EHHADH, Peroxisomal bifunctional enzyme in Homo sapiens [Q08426] (entries 1 to 271 of 542)

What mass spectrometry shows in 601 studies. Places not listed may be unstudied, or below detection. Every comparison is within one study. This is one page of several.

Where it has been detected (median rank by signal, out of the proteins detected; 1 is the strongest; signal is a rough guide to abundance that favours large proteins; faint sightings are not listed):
hepatocytes	no. 32 of 3500 (7 studies, 24 to 91)
liver spheroids	no. 38 of 3700 (2 studies, 21 to 56)
kidney tubulointerstitium	no. 64 of 6800 (1 study)
kidney tubules	no. 59 of 5000 (1 study)
kidney cortex	no. 63 of 4600 (2 studies, 46 to 80)
hepatocyte spheroids	no. 64 of 3200 (3 studies, 17 to 68)
liver microtissues	no. 61 of 1300 (1 study)
liver	no. 130 of 4700 (21 studies, middle half 58 to 160)
primary hepatocytes	no. 140 of 4900 (3 studies, 130 to 160)
kidney	no. 110 of 2700 (10 studies, middle half 84 to 150)
tubulointerstitium	no. 140 of 1300 (1 study)
Huh7 cells (Homo sapiens with MERS coronavirus)	no. 320 of 6900 (1 study)
HepaRG cells	no. 190 of 2200 (3 studies, 57 to 240)
small intestine epithelium	no. 130 of 890 (1 study)
jejunal enterocytes	no. 470 of 6200 (1 study)
proximal tubular epithelial cells	no. 510 of 6400 (1 study)
renal proximal tubular epithelial cells	no. 630 of 7500 (1 study)
renal proximal tubular epithelial cells (Homo sapiens with BK polyomavirus)	no. 640 of 7500 (1 study)
metastatic pancreatic ductal adenocarcinoma tumor	no. 620 of 7000 (1 study)
Huh7 cells (Homo sapiens with SARS coronavirus)	no. 650 of 6500 (1 study)
CuFi-5 cells	no. 510 of 3700 (1 study)
jejunal mucosa	no. 730 of 6400 (1 study)
HBLAK cells	no. 470 of 2400 (1 study)
induced hepatocytes	no. 760 of 5900 (1 study)
HepG2 cells	no. 840 of 6200 (19 studies, middle half 680 to 1500)
bile duct	no. 730 of 4600 (1 study)
KYSE-270 cells	no. 1000 of 8300 (1 study)
SW1710 cells	no. 580 of 2500 (1 study)
N/TERT-1 keratinocytes	no. 970 of 6900 (1 study)
THP-1 macrophages (Homo sapiens with Vaccinia virus)	no. 1000 of 7200 (1 study)
Calu-3 cells	no. 1100 of 7400 (2 studies, 590 to 1500)
VL-17A cells	no. 980 of 6100 (1 study)
intestinal organoid monolayers (Homo sapiens with microbial community)	no. 1000 of 6300 (1 study)
UMRC-2 cells	no. 640 of 2400 (1 study)
liver metastasis	no. 1100 of 7000 (1 study)
HepAD38 cells	no. 880 of 4400 (1 study)
colon goblet cells	no. 1100 of 6800 (1 study)
Caco-2 cells (Homo sapiens with Severe acute respiratory syndrome coronavirus 2)	no. 1000 of 5100 (4 studies, 970 to 1000)
HCCLM3 cells	no. 1100 of 5800 (1 study)
Calu-3 cells (Homo sapiens with Severe acute respiratory syndrome coronavirus 2)	no. 1200 of 7400 (4 studies, 780 to 1600)
intestine	no. 740 of 2600 (1 study)
1411H cells	no. 680 of 2100 (1 study)
GP2d cells	no. 1200 of 6200 (1 study)
T-REx-293 cells	no. 1400 of 8900 (1 study)
valve interstitial cells	no. 1300 of 7600 (1 study)
BT-20 cells	no. 1400 of 8100 (1 study)
Caco-2 cells	no. 1100 of 4900 (6 studies, 350 to 2500)
bone marrow-derived mesenchymal stromal cells	no. 390 of 650 (1 study)
SW1463 cells	no. 1400 of 8600 (1 study)
K029A cells	no. 1300 of 6600 (1 study)
mammary xenograft tumor (Homo sapiens with Mus musculus)	no. 1400 of 8300 (1 study)
KM12L4a cells	no. 1200 of 5600 (1 study)
C3A cells	no. 930 of 3400 (1 study)
D283 Med cells	no. 1600 of 9600 (1 study)
urothelial cells	no. 1400 of 7500 (1 study)
urothelial cells (Homo sapiens with BK polyomavirus)	no. 1400 of 7500 (1 study)
patient-derived tumoroids	no. 1400 of 6600 (1 study)
subcutaneous adipose tissue	no. 1100 of 3900 (3 studies, 750 to 1700)
mesangial cells	no. 1400 of 6800 (1 study)
KM12 cells	no. 1300 of 5500 (2 studies, 750 to 1800)
Huh7 cells (Homo sapiens with Severe acute respiratory syndrome coronavirus 2)	no. 1400 of 5900 (2 studies, 760 to 2000)
hepatic stellate cells	no. 1400 of 6400 (1 study)
MCF7 and T47D cells	no. 1600 of 7400 (1 study)
LS180 cells	no. 1900 of 11000 (1 study)
SU.86.86 cells	no. 1600 of 7900 (1 study)
adipocytes	no. 1100 of 3700 (2 studies, 870 to 1300)
enteroids	no. 1500 of 6300 (1 study)
Huh7 cells	no. 1600 of 7200 (11 studies, middle half 1000 to 2000)
LS1034 cells	no. 1700 of 7900 (1 study)
fibroblasts (Homo sapiens with Human betaherpesvirus 5)	no. 1600 of 6900 (1 study)
kidney tubular epithelial cells	no. 1900 of 9200 (1 study)
germinal vesicle oocytes	no. 1600 of 6000 (1 study)
KM12C cells	no. 1700 of 6800 (1 study)
jejunal enteroids	no. 1700 of 6700 (1 study)
colorectal cancer organoids	no. 1600 of 6300 (2 studies, 750 to 2500)
gastric tumor tissue	no. 790 of 1500 (1 study)
SCC-25 cells	no. 1200 of 3300 (1 study)
293T cells (Homo sapiens with Severe acute respiratory syndrome coronavirus 2)	no. 1800 of 7600 (1 study)
293T cells	no. 1800 of 7600 (1 study)
heart left ventricle	no. 1500 of 5500 (3 studies, 1500 to 1700)
colon	no. 1400 of 4400 (5 studies, 900 to 1900)
T47D cells	no. 1500 of 4700 (6 studies, 790 to 2200)
cultured breast cell line	no. 1800 of 6900 (1 study)
HFFF2 cells (Homo sapiens with Human betaherpesvirus 5)	no. 1800 of 6800 (1 study)
colorectal adenoma	no. 1600 of 5200 (2 studies)
esophagus	no. 1700 of 5800 (3 studies, 780 to 2100)
blood platelets	no. 1400 of 3700 (2 studies, 880 to 1900)
bile	no. 1000 of 2000 (2 studies)
low-grade serous ovarian carcinoma cell lines	no. 1700 of 5500 (1 study)
ileum	no. 1400 of 3500 (1 study)
colon mucosa	no. 1400 of 3700 (4 studies, 1100 to 1900)
cholangiocytes	no. 2000 of 7500 (1 study)
ARPE-19 cells	no. 1900 of 6600 (2 studies, 1700 to 2200)
glomeruli	no. 1000 of 1900 (3 studies, 530 to 1300)
SK-MEL-28 cells	no. 2500 of 11000 (1 study)
HFFF-TERT fibroblasts (Homo sapiens with Human betaherpesvirus 5)	no. 2000 of 7000 (2 studies, 1300 to 2700)
HPAC cells	no. 1900 of 6100 (1 study)
intestinal epithelial cell monolayers	no. 1800 of 5500 (1 study)
organotypic epidermis	no. 2000 of 6700 (1 study)
MKN45 cells	no. 1200 of 2400 (1 study)
HK-2 cells (Homo sapiens with Severe acute respiratory syndrome coronavirus 2)	no. 1700 of 4300 (1 study)
AML blasts	no. 2000 of 5800 (2 studies, 1600 to 2300)
left ventricle	no. 1900 of 5600 (4 studies, 1400 to 2700)
duodenum	no. 1000 of 1500 (1 study)
pancreatic islets	no. 2000 of 5800 (2 studies, 1800 to 2200)
HFFF2 cells	no. 2200 of 6700 (1 study)
visceral adipose tissue	no. 1300 of 2400 (2 studies, 1200 to 1400)
cervical squamous cell carcinoma cells	no. 2100 of 6300 (1 study)
low-grade serous ovarian cancer cells	no. 1600 of 3400 (1 study)
A549-ACE2 cells	no. 2100 of 6300 (1 study)
MKN cells	no. 1300 of 2200 (1 study)
KM12SM cells	no. 2200 of 6700 (1 study)
left atrium	no. 2000 of 5300 (1 study)
melanoma	no. 2300 of 7300 (1 study)
PEO1 cells	no. 2200 of 6300 (1 study)
glioma stem cells	no. 2300 of 7000 (3 studies, 1700 to 4700)
gastric cancer cell lines	no. 2400 of 7500 (1 study)
pancreatic tumor epithelium	no. 1600 of 3200 (1 study)
SK-BR-3 cells	no. 2100 of 5600 (1 study)
MDA-MB-231-LM2 cells	no. 2100 of 5600 (1 study)
platelets	no. 1700 of 3500 (4 studies, 1600 to 1800)
ovarian clear cell carcinoma cells	no. 2200 of 6100 (1 study)
heart	no. 1900 of 4300 (2 studies)
A549-ACE2 cells (Homo sapiens with Severe acute respiratory syndrome coronavirus 2)	no. 2300 of 6300 (1 study)
anterior lens capsule	no. 2100 of 5500 (1 study)
lung	no. 2500 of 7300 (4 studies, 1400 to 3400)
astrocytes	no. 2200 of 5600 (1 study)
NCI-H292 cells	no. 2200 of 6000 (1 study)
pancreatic tumor	no. 2600 of 8200 (2 studies, 2600 to 2700)
cultured cancer cells	no. 2700 of 8300 (1 study)
hESC-derived organoids	no. 2500 of 7200 (1 study)
monocyte-derived mature dendritic cells	no. 1800 of 3900 (1 study)
right atrium	no. 2100 of 5200 (2 studies, 2100 to 2200)
SW480 cells	no. 2500 of 6900 (7 studies, 1500 to 4300)
Ewing sarcoma cells	no. 2600 of 7300 (1 study)
monocyte-derived mature dendritic cells (Homo sapiens with Human alphaherpesvirus 1)	no. 1900 of 3900 (1 study)
pericytes	no. 2400 of 6500 (1 study)
colon organoids	no. 2200 of 5400 (2 studies, 1300 to 3200)
mature monocyte-derived dendritic cells	no. 1900 of 3800 (1 study)
2-cell embryo	no. 2400 of 6100 (1 study)
tumor	no. 2400 of 6200 (1 study)
intracellular in epithelial cells (Pseudomonas aeruginosa with Homo sapiens)	no. 2000 of 4200 (1 study)
Flp-In T-REx 293 cells	no. 2800 of 8300 (1 study)
OVCAR-3 cells	no. 2900 of 8700 (2 studies, 1500 to 4200)
transplanted colon organoids	no. 2100 of 4700 (1 study)
COR-L24 cells	no. 2900 of 8500 (1 study)
THP-1 macrophages	no. 2300 of 5500 (5 studies, 1300 to 3300)
exocrine pancreas	no. 2600 of 6700 (1 study)
AsPC-1 cells	no. 2600 of 6700 (1 study)
HCC1937 cells	no. 2000 of 4100 (1 study)
pancreatic neuroendocrine neoplasm	no. 2600 of 7000 (1 study)
skin organoid epidermis	no. 2700 of 7100 (1 study)
MRC-5 cells (Homo sapiens with Simian adenovirus Y25 with Severe acute respiratory syndrome coronavirus 2)	no. 2400 of 5900 (1 study)
meninges	no. 1600 of 2400 (1 study)
prostate cancer organoids	no. 2700 of 7100 (1 study)
QH cells	no. 1900 of 3500 (1 study)
pancreatic duct-like organoids	no. 2100 of 4200 (1 study)
THP-1 cells	no. 2500 of 5900 (13 studies, middle half 1500 to 2800)
RCC4 cells	no. 2600 of 6300 (1 study)
ascending colon	no. 1500 of 2300 (1 study)
breast tumor	no. 2400 of 5400 (2 studies, 2300 to 2400)
thoracic aorta	no. 2700 of 6800 (1 study)
granulosa cells	no. 2200 of 4600 (3 studies, 1800 to 3300)
MRC-5 cells	no. 2500 of 5900 (1 study)
limbal epithelial stem cells	no. 2100 of 4100 (1 study)
dermal microvascular endothelial cells	no. 2700 of 6500 (1 study)
A549 cells (Homo sapiens with Influenza A virus)	no. 3100 of 8800 (2 studies, 2300 to 3900)
Panc 10.05 cells	no. 2500 of 5500 (1 study)
bronchoalveolar lavage fluid	no. 2300 of 4600 (1 study)
brown adipocytes	no. 1900 of 3100 (1 study)
bone marrow plasma cells	no. 2400 of 4900 (2 studies, 2100 to 2700)
fibroblasts (Homo sapiens with human cytomegalovirus)	no. 2700 of 6600 (1 study)
cancer cell lines	no. 2800 of 6600 (1 study)
bone marrow stromal stem cells	no. 2100 of 3700 (1 study)
pericytes (Homo sapiens with Human immunodeficiency virus 1 with Severe acute respiratory syndrome coronavirus 2)	no. 2800 of 6500 (1 study)
colorectal tumor	no. 2700 of 6100 (3 studies, 1700 to 2700)
monocyte-derived mature dendritic cells (Homo sapiens with Human alphaherpesvirus 2)	no. 2200 of 3900 (1 study)
astrocytes (Homo sapiens with Severe acute respiratory syndrome coronavirus 2)	no. 2600 of 5600 (1 study)
RC-K8 cells	no. 3100 of 7800 (1 study)
HEK293T cells (Homo sapiens with Severe acute respiratory syndrome coronavirus 2)	no. 2500 of 5200 (1 study)
MM.1S cells	no. 2600 of 5600 (6 studies, 1700 to 3500)
A431 cells	no. 3100 of 8000 (2 studies, 2900 to 3300)
SUM159PT cells	no. 2800 of 6400 (3 studies, 1500 to 3500)
myocardium	no. 1900 of 2800 (1 study)
occipital artery	no. 2300 of 4200 (1 study)
pericytes (Homo sapiens with Severe acute respiratory syndrome coronavirus 2)	no. 2900 of 6500 (1 study)
U937 cells	no. 3000 of 7300 (1 study)
blastocyst	no. 2700 of 5800 (1 study)
AML cells	no. 2700 of 5800 (4 studies, 2000 to 3900)
nasal mucosa	no. 2300 of 4000 (1 study)
Ishikawa cells	no. 3000 of 6800 (1 study)
keratinocytes	no. 2400 of 4400 (2 studies, 2200 to 2500)
PC-3 cells	no. 2900 of 6400 (9 studies, middle half 2600 to 3200)
astrocytes (Homo sapiens with Human immunodeficiency virus 1 with Severe acute respiratory syndrome coronavirus 2)	no. 2700 of 5600 (1 study)
synovial membrane	no. 3000 of 7000 (1 study)
MIA PaCa-2 cells	no. 2900 of 6500 (6 studies, 1100 to 3500)
HFFF-TERT fibroblasts (Homo sapiens with human cytomegalovirus)	no. 3100 of 7300 (1 study)
HFF-1 cells (Homo sapiens with Human betaherpesvirus 5)	no. 2600 of 5100 (1 study)
lung tumor	no. 3000 of 6600 (3 studies, 2900 to 3400)
451Lu cells	no. 2300 of 4000 (1 study)
A549-hACE2 cells	no. 3000 of 6700 (1 study)
H441 cells	no. 3200 of 7600 (3 studies, 2100 to 3500)
blood neutrophils	no. 2500 of 4500 (3 studies, 1700 to 2500)
mature monocyte-derived dendritic cells (Homo sapiens with human herpesvirus 1)	no. 2300 of 3800 (1 study)
CaOV3 cells	no. 2600 of 5000 (1 study)
DAOY cells	no. 3100 of 7000 (1 study)
fibroblasts	no. 3100 of 7000 (4 studies, 1800 to 3800)
prefrontal cortex	no. 3400 of 8500 (1 study)
pancreatic stroma	no. 2700 of 5300 (1 study)
A549-hACE2 cells (Homo sapiens with Severe acute respiratory syndrome coronavirus 2)	no. 3100 of 6700 (1 study)
A549 cells (Homo sapiens with Simian adenovirus Y25 with Severe acute respiratory syndrome coronavirus 2)	no. 3000 of 6400 (1 study)
SIG-M5 cells	no. 2900 of 5800 (1 study)
iPSC-derived endothelial cells	no. 3100 of 6700 (1 study)
K562 cells	no. 3200 of 7300 (10 studies, middle half 2600 to 4000)
DLD-1 cells	no. 2800 of 5600 (6 studies, 1100 to 4300)
mesenchymal stem cells	no. 3100 of 6900 (2 studies, 2800 to 3500)
CD4+ T cells	no. 3300 of 7700 (1 study)
HCT116 cells	no. 3100 of 6700 (17 studies, middle half 2800 to 3300)
MOLM-13 cells	no. 2900 of 5800 (3 studies, 2100 to 4000)
leukemic stem/progenitor cells	no. 3400 of 7800 (1 study)
THP-1 cells (Homo sapiens with Semliki Forest virus)	no. 2700 of 4900 (1 study)
fibroblasts (Homo sapiens with Murine respirovirus)	no. 3300 of 7300 (1 study)
MD55A3 cells	no. 3400 of 7700 (1 study)
ovarian carcinoma	no. 2600 of 4400 (1 study)
diffuse intrinsic pontine glioma cells	no. 2400 of 3800 (1 study)
CHME3 cells	no. 2400 of 3800 (1 study)
CD34+ hematopoietic stem/progenitor cells	no. 3200 of 7000 (1 study)
right atrial appendage	no. 2400 of 3900 (1 study)
cardiac organoids	no. 2200 of 3400 (1 study)
adrenal gland	no. 3200 of 6900 (2 studies, 2900 to 3500)
epidermis of skin equivalent	no. 2400 of 3700 (1 study)
dermal fibroblasts	no. 3000 of 5800 (5 studies, 1500 to 3400)
iPSC-derived macrophages	no. 3700 of 9100 (1 study)
HT-29 cells	no. 3600 of 8300 (4 studies, 2100 to 4500)
mobilized peripheral blood CD34+ cells	no. 3600 of 8300 (1 study)
exocrine pancreas parenchyma	no. 3000 of 5900 (1 study)
white matter	no. 3300 of 6900 (1 study)
HCT-15 cells	no. 2900 of 5400 (1 study)
MCF10A cells	no. 3400 of 7200 (5 studies, 1900 to 4900)
peripheral blood mononuclear cells	no. 3100 of 6300 (3 studies, 3100 to 4600)
sperm	no. 2800 of 5000 (1 study)
OCI-AML2 cells	no. 2900 of 5200 (2 studies, 2000 to 3800)
pancreas	no. 3200 of 6300 (2 studies, 3100 to 3200)
cultured adipocytes	no. 3100 of 6000 (1 study)
HLE-B3 cells	no. 2700 of 4600 (1 study)
A549 cells (Homo sapiens with Severe acute respiratory syndrome coronavirus 2)	no. 3100 of 6000 (2 studies, 2400 to 3800)
A549 cells	no. 3400 of 7300 (18 studies, middle half 3100 to 4000)
cancer-associated fibroblasts	no. 3200 of 6400 (1 study)
nasal epithelium ALI culture (Homo sapiens with Severe acute respiratory syndrome coronavirus 2)	no. 2700 of 4300 (1 study)
skin tumor	no. 3300 of 6500 (1 study)
nasal epithelium ALI culture	no. 2700 of 4300 (1 study)
Mono-Mac-6 cells	no. 3200 of 6000 (1 study)
dental pulp stem cells	no. 2700 of 4400 (1 study)
HEK293 cells	no. 3500 of 7300 (20 studies, middle half 3000 to 4500)
bronchial epithelial cells	no. 3000 of 5500 (1 study)
skin fibroblasts	no. 2800 of 4500 (4 studies, 2400 to 4200)
NB4 cells	no. 3200 of 6000 (1 study)
WM239A cells	no. 3500 of 7200 (1 study)
HEL92.1.7 cells	no. 3200 of 5800 (1 study)
bronchial epithelial cells (Homo sapiens with Severe acute respiratory syndrome-related coronavirus)	no. 3100 of 5400 (1 study)
Kasumi-1 cells	no. 2800 of 4500 (1 study)
monocyte-derived macrophages	no. 3200 of 5800 (4 studies, 2600 to 3200)
QBI-293 cells	no. 3500 of 7000 (1 study)
1321N1 cells	no. 4300 of 11000 (1 study)
MM6 cells	no. 3200 of 5900 (1 study)
embryoid bodies	no. 4100 of 9500 (1 study)
oral squamous cell carcinoma	no. 2800 of 4600 (1 study)
umbilical vein endothelial cells	no. 3400 of 6500 (1 study)
interventricular septum	no. 3100 of 5400 (1 study)
skin	no. 3100 of 5200 (1 study)
OKF6/TERT1 cells	no. 2700 of 4100 (1 study)